Rattus norvegicus Rnls, Renalase

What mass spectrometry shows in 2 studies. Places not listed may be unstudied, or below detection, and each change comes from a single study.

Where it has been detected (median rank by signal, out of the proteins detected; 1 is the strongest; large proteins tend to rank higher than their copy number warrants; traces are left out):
kidney tubules | #3000 of 5900 (1 study)
glomerulus | #3300 of 6200 (1 study)
heart | #2900 of 4600 (1 study)